ldh-1 (L-lactate dehydrogenase), Caenorhabditis elegans

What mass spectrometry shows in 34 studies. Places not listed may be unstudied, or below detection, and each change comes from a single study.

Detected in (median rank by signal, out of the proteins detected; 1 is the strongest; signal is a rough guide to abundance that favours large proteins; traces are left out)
- dauer larva [rank 75 of 3100 (1 study)]
- larva [rank 130 of 3300 (1 study)]
- whole body [rank 470 of 4900 (10 studies, middle half 430 to 540)]
- whole animal [rank 470 of 4300 (5 studies, 330 to 520)]
- L4 larva [rank 450 of 3800 (2 studies, 410 to 480)]
- gravid adult [rank 440 of 3400 (1 study)]
- young adult [rank 470 of 3000 (4 studies, 430 to 500)]
- whole organism [rank 610 of 4100 (6 studies, 210 to 810)]
- adult worm [rank 460 of 2100 (1 study)]
- gonad [rank 780 of 2500 (1 study)]
- whole worm [rank 600 of 1400 (1 study)]
- embryo [rank 700 of 1900 (1 study)]

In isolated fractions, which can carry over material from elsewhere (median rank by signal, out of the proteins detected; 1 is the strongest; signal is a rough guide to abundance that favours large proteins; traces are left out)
- whole-animal lysate, insoluble fraction [rank 94 of 2700 (1 study)]
- whole-animal lysate, soluble fraction [rank 290 of 4000 (1 study)]
- whole animal, insoluble fraction [rank 320 of 3900 (1 study)]
- L4 larva, mitochondria [rank 1200 of 5900 (1 study)]
- whole animal, polysomes [rank 870 of 2900 (1 study)]

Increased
- vhl-1(ok161) mutant vs wild type — young adult Caenorhabditis elegans worms — 1.5-fold (n=3)

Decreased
- adult day 10 vs adult day 1 — single whole adult Caenorhabditis elegans worms — 1.6-fold (n=10)
- added Sip1 vs no added chaperone — soluble fraction of lysate from non-synchronized hsp-17 deletion Caenorhabditis elegans heated at 37 °C — 1.5-fold (n=4)
- day 15 vs day 1 of adulthood, wild type — whole adult C. elegans worms — 1.5-fold (n=4)
- 200 µg/mL silica nanoparticles vs water mock control — whole 4-day-old adult Caenorhabditis elegans EG1285 unc-47p::GFP GABAergic reporter worms — 1.9-fold (n=6)